Tyrosine-protein kinase receptor TYRO3 (Tyro3), Mus musculus

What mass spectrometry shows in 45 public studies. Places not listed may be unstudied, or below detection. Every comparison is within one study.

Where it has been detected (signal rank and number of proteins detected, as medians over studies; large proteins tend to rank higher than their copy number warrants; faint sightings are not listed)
* cerebrospinal fluid; no. 810 of 1900 (3 studies, 700 to 1300)
* nucleus accumbens; no. 2500 of 5400 (1 study)
* prefrontal cortex; no. 2900 of 6300 (2 studies, 2600 to 3300)
* cerebral cortex; no. 3200 of 7000 (5 studies, 3200 to 4300)
* striatum; no. 4100 of 8300 (2 studies, 2900 to 5300)
* brain; no. 3700 of 6900 (13 studies, middle half 3400 to 4300)
* hippocampus; no. 4100 of 7300 (4 studies, 1100 to 4900)
* cortical neurons; no. 5200 of 8600 (1 study)
* thalamus; no. 5300 of 8800 (1 study)
* testis; no. 5300 of 8400 (3 studies, 3800 to 5400)

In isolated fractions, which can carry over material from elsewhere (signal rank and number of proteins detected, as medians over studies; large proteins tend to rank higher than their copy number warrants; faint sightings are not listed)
* B16-F1R2 cells, extracellular vesicles; no. 290 of 1500 (1 study)
* M1 myeloid leukemia cells, cell surface; no. 290 of 990 (1 study)

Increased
* brain of C57BL/6J mice; 4 weeks vs 1 week of age: 2.9x (n=9)

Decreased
* single pre-implantation mouse embryos; FOXO inhibitor vs none, both under mTOR inhibitor for 5 days: 2.8x (n=4)
* cerebrospinal fluid of mice; 18 months vs 3 months of age, A30P transgenic: 2.1x (n=6)
* isolated glomeruli of mice; anti-THSD7A IgG vs control IgG, in wild-type mice: 2x (n=7)
* allograft tumors of mouse melanoma cells grown in C57BL/6 mice; Ndufs4 knockout vs non-targeting control: 1.5x (n=4)

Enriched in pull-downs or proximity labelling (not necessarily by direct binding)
* biotinylated proteins captured from hippocampal CA1 of mice; PSD95-TurboID in stratum oriens vs control TurboID: 3.4x (n=4)
* anti-HA lysosome immunoprecipitates from mouse Neuro-2a neuroblastoma cells; TMEM192-3xHA anti-HA LysoIP vs untagged background, cells expressing human APOE3: 21x (n=3)

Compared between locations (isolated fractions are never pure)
* Mus musculus; dorsal spinal cord vs dorsal root ganglia: quantified only in Spinal cord (n=6)
* Mus musculus T-cell blasts; exosomes vs parental cell lysate: quantified only in CD4 exosomes (n=3)